**Ckmt1b Creatine kinase, mitochondrial 1, ubiquitous, Rattus norvegicus**

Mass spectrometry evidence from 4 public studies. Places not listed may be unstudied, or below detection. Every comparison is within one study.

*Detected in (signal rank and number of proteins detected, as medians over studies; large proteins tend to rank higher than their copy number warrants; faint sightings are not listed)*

neurointermediate lobe of pituitary  #610 of 7800 (1 study)
cardiomyocytes  #2000 of 5500 (1 study)

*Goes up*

Tbx18 transduction vs GFP transduction — neonatal rat ventricular myocytes in culture — 2.3-fold (n=5)

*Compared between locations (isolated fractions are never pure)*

synaptic vesicle fraction vs synaptosome fraction — Rattus norvegicus brain — 2.6-fold lower (n=3)